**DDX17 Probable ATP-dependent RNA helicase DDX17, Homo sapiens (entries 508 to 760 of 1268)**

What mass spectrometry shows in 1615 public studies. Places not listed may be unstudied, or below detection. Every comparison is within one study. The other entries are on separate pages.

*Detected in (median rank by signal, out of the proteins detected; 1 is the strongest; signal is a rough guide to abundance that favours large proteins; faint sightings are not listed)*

* kidney tubulointerstitium	#550 of 6800 (1 study)
* breast lobules	#200 of 900 (1 study)
* AC16 cells (Homo sapiens with Severe acute respiratory syndrome coronavirus 2)	#440 of 4400 (1 study)
* colon goblet cells	#550 of 6800 (1 study)
* ERα-CALUX cells	#460 of 4700 (1 study)
* osteoblasts	#570 of 7100 (1 study)
* AMO-1 cells	#420 of 3900 (2 studies, 170 to 680)
* NCI-H23 cells	#500 of 5400 (2 studies, 350 to 650)
* cerebellum	#420 of 3700 (4 studies, 260 to 1200)
* KURAMOCHI cells	#490 of 5100 (1 study)
* LPS141 cells	#560 of 6600 (1 study)
* H1299 cells	#580 of 7300 (3 studies, 77 to 1200)
* BLM cells	#600 of 7700 (1 study)
* lung tumor	#470 of 4700 (5 studies, 250 to 710)
* EA.hy926 cells	#610 of 7900 (2 studies, 520 to 700)
* menstrual blood-derived mesenchymal stem cells	#240 of 1300 (1 study)
* astrocytes (Homo sapiens with Severe acute respiratory syndrome coronavirus 2)	#510 of 5600 (1 study)
* tonsil	#420 of 3600 (2 studies, 250 to 580)
* AGS cells	#500 of 5300 (3 studies, 460 to 510)
* HUVEC	#540 of 6000 (7 studies, 160 to 880)
* HPAC cells	#340 of 2400 (3 studies, 310 to 470)
* neutrophils	#390 of 3100 (4 studies, 260 to 650)
* Purkinje cells	#410 of 3400 (1 study)
* lung endothelial cells	#650 of 8500 (1 study)
* colorectal tumor	#450 of 4000 (5 studies, 320 to 700)
* bronchial epithelial cells	#430 of 3700 (3 studies, 360 to 700)
* HCT116 cells	#500 of 5100 (34 studies, middle half 430 to 580)
* hepatic stellate cells	#570 of 6400 (1 study)
* adrenal gland	#560 of 6300 (3 studies, 350 to 850)
* Ewing sarcoma cells	#610 of 7300 (1 study)
* kidney endothelial cells	#660 of 8500 (1 study)
* A549 cells (Homo sapiens with Influenza B virus)	#520 of 5300 (1 study)
* OVCAR-8 cells	#560 of 6000 (3 studies, 180 to 650)
* jejunal enteroids	#590 of 6700 (1 study)
* bone marrow mesenchymal stem cells	#540 of 5500 (2 studies, 510 to 560)
* H226 cells	#410 of 3100 (1 study)
* choroid plexus organoids	#580 of 6300 (1 study)
* ileal surface epithelium	#240 of 1100 (1 study)
* lateral ganglionic eminence	#200 of 770 (1 study)
* CD4+ CAR-T cells	#520 of 5100 (1 study)
* mitral valve	#400 of 3000 (1 study)
* liver endothelial cells	#680 of 8400 (1 study)
* dermal fibroblasts	#540 of 5300 (10 studies, middle half 470 to 740)
* melanoma	#630 of 7300 (3 studies, 580 to 910)
* colon mucosa	#450 of 3700 (4 studies, 290 to 690)
* Capan-2 cells	#370 of 2400 (3 studies, 190 to 400)
* kidney cortex	#420 of 3100 (3 studies, 220 to 730)
* colon	#490 of 4300 (9 studies, middle half 240 to 640)
* SEM cells	#680 of 8100 (1 study)
* pericytes	#610 of 6500 (1 study)
* NCI-H292 cells	#340 of 2000 (1 study)
* umbilical vein endothelial cells	#490 of 4100 (6 studies, 120 to 1100)
* podocytes	#390 of 2700 (2 studies, 280 to 500)
* LNCaP AI cells	#620 of 6700 (1 study)
* macrophages	#460 of 3600 (2 studies, 420 to 490)
* iPSC-derived midbrain dopaminergic neurons	#620 of 6800 (2 studies, 530 to 720)
* pelvis	#560 of 5400 (1 study)
* skin fibroblasts	#480 of 3900 (10 studies, middle half 300 to 630)
* medial ganglionic eminence	#210 of 760 (1 study)
* glomerulus	#330 of 1800 (5 studies, 150 to 530)
* melanoma tumor	#400 of 2700 (1 study)
* colorectal adenoma	#550 of 5200 (2 studies, 390 to 710)
* THP-1 cells (Homo sapiens with Mycobacterium marinum)	#420 of 3100 (1 study)
* KGN cells	#490 of 4100 (3 studies, 250 to 590)
* NCI-H2030 cells	#580 of 5600 (2 studies, 560 to 600)
* differentiated neural progenitor cells	#590 of 5900 (1 study)
* cardiac endothelial cells	#710 of 8400 (1 study)
* mesenchymal stem cells	#540 of 4800 (4 studies, 350 to 640)
* valve interstitial cells	#680 of 7600 (1 study)
* colon cancer cells	#610 of 6100 (1 study)
* A549-ACE2 cells (Homo sapiens with Severe acute respiratory syndrome-related coronavirus)	#590 of 5700 (1 study)
* placenta barrier model	#660 of 7000 (1 study)
* RPE1 cells	#440 of 3000 (5 studies, 360 to 690)
* SK-N-SH cells	#450 of 3300 (1 study)
* blood neutrophils	#460 of 3500 (10 studies, middle half 390 to 670)
* RT-112 cells	#400 of 2600 (2 studies, 290 to 520)
* SK-N-SH cells (Homo sapiens with Japanese encephalitis virus)	#460 of 3200 (1 study)
* SK-MEL-239 cells	#550 of 4700 (1 study)
* H1688 cells	#380 of 2200 (1 study)
* SGBS preadipocytes	#410 of 2600 (1 study)
* monocytes (Homo sapiens with Zika virus)	#430 of 2800 (1 study)
* astrocytes	#510 of 4000 (3 studies, 170 to 740)
* iPSC-derived neural stem cells (Homo sapiens with Zika virus)	#320 of 1500 (1 study)
* HEL cells	#610 of 5500 (1 study)
* retinal pigment epithelium	#690 of 7100 (1 study)
* ES-2 cells	#570 of 4800 (1 study)
* LN-229 cells	#370 of 2000 (2 studies, 280 to 460)
* bone marrow stromal stem cells	#500 of 3700 (1 study)
* teratoma	#480 of 3400 (1 study)
* vertebra	#630 of 5700 (1 study)
* prostate	#420 of 2500 (4 studies, 200 to 1400)
* 3D bone model	#480 of 3300 (1 study)
* dermal lymphatic endothelial cells	#570 of 4600 (1 study)
* prostate tumor xenograft	#320 of 1500 (1 study)
* cerebellar white matter	#250 of 890 (1 study)
* prefrontal cortex	#780 of 8500 (1 study)
* epidermis of skin equivalent	#510 of 3700 (1 study)
* blood outgrowth endothelial cells	#780 of 8300 (1 study)
* high-grade glioma	#500 of 3500 (2 studies, 150 to 850)
* ascending colon	#410 of 2300 (1 study)
* HFF-1 cells	#590 of 4700 (4 studies, 320 to 960)
* tumor-associated macrophages	#590 of 4700 (2 studies, 400 to 770)
* iPSC-derived neural stem cells	#330 of 1500 (1 study)
* testicular peritubular cells	#440 of 2600 (2 studies, 320 to 560)
* dorsal subventricular zone	#240 of 770 (1 study)
* BxPC-3 cells	#500 of 3300 (3 studies, 380 to 520)
* N/TERT keratinocytes	#600 of 4700 (1 study)
* MCF10A cells	#510 of 3400 (11 studies, middle half 330 to 620)
* HGEK-16 gingival keratinocytes	#480 of 3100 (1 study)
* lung	#490 of 3200 (10 studies, middle half 390 to 600)
* SK-N-SH cells (Homo sapiens with West Nile virus)	#490 of 3200 (1 study)
* MRC-5 cells	#430 of 2400 (2 studies, 380 to 490)
* distal colon	#350 of 1600 (1 study)
* skin	#480 of 2900 (13 studies, middle half 380 to 680)
* glioblastoma	#520 of 3400 (8 studies, middle half 210 to 630)
* retina	#570 of 4100 (2 studies, 460 to 680)
* ovary	#530 of 3600 (2 studies, 360 to 710)
* alveoli	#330 of 1400 (1 study)
* microglia	#760 of 7200 (1 study)
* pancreatic tumor stroma	#390 of 1900 (1 study)
* LX-2 cells	#770 of 7300 (2 studies, 350 to 1200)
* BEAS-2B cells	#450 of 2500 (3 studies, 200 to 480)
* proximal colon	#360 of 1600 (1 study)
* foreskin fibroblasts	#500 of 3000 (3 studies, 380 to 550)
* intestinal epithelial cell monolayers	#670 of 5500 (1 study)
* MelJuSo cells	#660 of 5000 (2 studies, 350 to 960)
* HFE cells	#380 of 1700 (1 study)
* iPSC-derived neural stem cells (Homo sapiens with Dengue virus)	#360 of 1500 (1 study)
* MDA-MB-231 cells	#600 of 4100 (39 studies, middle half 360 to 760)
* pericytes (Homo sapiens with Severe acute respiratory syndrome coronavirus 2)	#750 of 6500 (1 study)
* C3A cells	#550 of 3400 (1 study)
* HPDE cells	#470 of 2500 (1 study)
* metastatic tumor	#430 of 2100 (1 study)
* pericytes (Homo sapiens with Human immunodeficiency virus 1 with Severe acute respiratory syndrome coronavirus 2)	#760 of 6500 (1 study)
* MCF7 and T47D cells	#810 of 7400 (1 study)
* trigeminal ganglion	#450 of 2300 (1 study)
* bronchial epithelial cells (Homo sapiens with Severe acute respiratory syndrome-related coronavirus)	#700 of 5400 (1 study)
* NUGC cells	#450 of 2200 (1 study)
* QH cells	#570 of 3500 (1 study)
* MKN cells	#450 of 2200 (1 study)
* subplate	#280 of 830 (1 study)
* urinary bladder	#530 of 3100 (2 studies, 320 to 740)
* HGEK-16 gingival keratinocytes (Homo sapiens with Aggregatibacter aphrophilus with Aggregatibacter actinomycetemcomitans)	#560 of 3300 (1 study)
* SCC61 cells	#560 of 3300 (1 study)
* SK-HEP-1 cells	#580 of 3600 (1 study)
* ACHN cells	#570 of 3400 (1 study)
* MEG-01 cells	#840 of 7300 (2 studies, 790 to 880)
* myoblasts	#510 of 2700 (2 studies, 360 to 660)
* hematopoietic stem cells	#580 of 3500 (1 study)
* HCT-15 cells	#750 of 5900 (2 studies, 260 to 1200)
* terminal ileum	#380 of 1500 (1 study)
* neuroepithelial stem cells	#560 of 3200 (1 study)
* monocyte-derived mature dendritic cells	#620 of 3900 (1 study)
* gingival epithelial cells	#330 of 1100 (1 study)
* keratinocytes	#630 of 4100 (6 studies, 140 to 1600)
* mature monocyte-derived dendritic cells	#610 of 3800 (1 study)
* HFF cells infected with parasites (Toxoplasma gondii with Homo sapiens)	#630 of 4000 (1 study)
* kidney	#540 of 3000 (9 studies, middle half 320 to 730)
* H460 cells	#690 of 4800 (2 studies, 430 to 950)
* mature monocyte-derived dendritic cells (Homo sapiens with human herpesvirus 2)	#620 of 3800 (1 study)
* sonicate fluid	#530 of 2700 (1 study)
* meibomian gland carcinoma cells	#620 of 3800 (1 study)
* colorectal cancer organoids	#690 of 4600 (4 studies, 370 to 1400)
* myotubes	#510 of 2500 (3 studies, 250 to 630)
* cultured adipocytes	#790 of 6000 (1 study)
* SQ20B cells	#580 of 3200 (1 study)
* MDA-MB-231-LM2 cells	#760 of 5600 (1 study)
* spinal cord	#290 of 820 (1 study)
* tubulointerstitium	#370 of 1300 (1 study)
* monocyte-derived mature dendritic cells (Homo sapiens with Human alphaherpesvirus 2)	#640 of 3900 (1 study)
* CFPAC-1 cells	#480 of 2200 (2 studies, 450 to 510)
* JSQ-3 cells	#590 of 3300 (1 study)
* SNU-387 cells	#820 of 6300 (2 studies, 640 to 990)
* bile duct	#540 of 2800 (2 studies, 320 to 770)
* PC-3 and PC-3M cells	#530 of 2600 (1 study)
* HCC827 cells	#700 of 4500 (2 studies, 230 to 1200)
* mature monocyte-derived dendritic cells (Homo sapiens with human herpesvirus 1)	#640 of 3800 (1 study)
* SW1463 cells	#960 of 8600 (1 study)
* HGEK-16 gingival keratinocytes (Homo sapiens with Aggregatibacter actinomycetemcomitans)	#600 of 3300 (1 study)
* jejunal mucosa	#840 of 6400 (1 study)
* bronchial epithelial cells (Homo sapiens with Severe acute respiratory syndrome coronavirus 2)	#760 of 5400 (1 study)
* paraganglioma	#620 of 3500 (1 study)
* cardiac fibroblasts	#590 of 3200 (2 studies, 360 to 820)
* meningioma	#420 of 1600 (2 studies, 190 to 650)
* 786-O cells	#420 of 1600 (3 studies, 290 to 470)
* ECRF24 cells	#610 of 3300 (1 study)
* SUIT-2 cells	#500 of 2300 (2 studies, 490 to 520)
* EGI-1 cells	#800 of 5800 (1 study)
* Hs 766T cells	#520 of 2400 (2 studies, 490 to 550)
* monocyte-derived mature dendritic cells (Homo sapiens with Human alphaherpesvirus 1)	#660 of 3900 (1 study)
* breast	#510 of 2300 (6 studies, 160 to 800)
* gastric tumor tissue immune cells	#430 of 1600 (1 study)
* duodenum	#390 of 1300 (2 studies, 270 to 510)
* HGEK-16 gingival keratinocytes (Homo sapiens with Aggregatibacter aphrophilus)	#620 of 3300 (1 study)
* thrombus	#520 of 2300 (1 study)
* skeletal muscle myotubes	#630 of 3400 (2 studies, 320 to 940)
* hepatic progenitor cells	#620 of 3400 (1 study)
* jejunal enterocytes	#850 of 6200 (1 study)
* mammary epithelial and breast cancer cell lines	#710 of 4300 (1 study)
* H1975 cells	#590 of 3000 (1 study)
* pelvis bone marrow	#800 of 5500 (1 study)
* HFF-1 cells (Homo sapiens with Monkeypox virus)	#600 of 3000 (1 study)
* monocyte-derived macrophages	#680 of 3900 (10 studies, middle half 580 to 1100)
* H1944 cells	#570 of 2700 (1 study)
* Tig120 fibroblasts	#650 of 3500 (1 study)
* fibroblastic foci	#500 of 2000 (2 studies, 400 to 600)
* liver	#760 of 4700 (21 studies, middle half 540 to 1100)
* H1792 cells	#600 of 2900 (1 study)
* myoblasts (Homo sapiens with Zika virus)	#640 of 3300 (1 study)
* amniotic fluid cells	#590 of 2700 (1 study)
* brain	#760 of 4500 (4 studies, 180 to 1200)
* coronary artery endothelial cells	#710 of 3900 (4 studies, 97 to 960)
* exocrine pancreas parenchyma	#560 of 2500 (1 study)
* OCI cells	#610 of 2900 (1 study)
* vertebra bone marrow	#850 of 5400 (1 study)
* bone marrow mesenchymal stromal cells	#800 of 4800 (2 studies, 750 to 850)
* SK-N-SH cells (Homo sapiens with Severe acute respiratory syndrome coronavirus 2)	#790 of 4600 (1 study)
* entorhinal cortex	#800 of 4800 (1 study)
* cytotrophoblast progenitor cells	#620 of 2900 (1 study)
* brown adipocytes	#640 of 3100 (1 study)
* imBMEP-A cells	#690 of 3500 (1 study)
* white matter	#700 of 3600 (3 studies, 700 to 1000)
* skin organoid epidermis	#980 of 7100 (1 study)
* occipital cortex	#730 of 3800 (1 study)
* adipose-derived stem cells	#660 of 3100 (1 study)
* Caki-1 cells	#620 of 2800 (2 studies, 460 to 790)
* pheochromocytoma cells	#710 of 3600 (1 study)
* bronchoalveolar lavage fluid	#820 of 4600 (1 study)
* synovial membrane	#1000 of 7000 (1 study)
* thyroid	#540 of 1900 (3 studies, 360 to 820)
* Ishikawa cells	#900 of 5400 (2 studies, 490 to 1300)
* right atrium	#890 of 5200 (2 studies, 640 to 1100)
* small intestine epithelium	#370 of 890 (1 study)
* NIH:OVCAR-3 cells	#880 of 4900 (1 study)
* Caki-2 cells	#570 of 2100 (2 studies, 560 to 580)
* PANC-1 and stellate cell co-culture	#590 of 2200 (1 study)
* alveolar type 2 epithelial cells	#640 of 2600 (1 study)
* skull	#820 of 4200 (2 studies, 700 to 940)
* premotor cortex	#770 of 3700 (1 study)
* colon submucosa/wall	#700 of 3000 (1 study)
* vertebral bone	#240 of 360 (1 study)
* anterior lens capsule	#950 of 5500 (1 study)
* Hs68 cells	#440 of 1200 (1 study)
* lung microvascular endothelial cells	#880 of 4600 (1 study)
* hepatocyte spheroids	#740 of 3200 (3 studies, 660 to 1500)
* skull bone marrow	#860 of 4300 (1 study)
* WI-38 cells	#660 of 2500 (1 study)
* lymph node	#590 of 2000 (1 study)
* pancreatic cancer cell lines	#780 of 3500 (1 study)
* femoral artery	#800 of 3600 (1 study)
* esophageal epithelium	#660 of 2500 (1 study)
* cartilage	#340 of 620 (1 study)
* frontal cortex	#800 of 3500 (6 studies, 600 to 1100)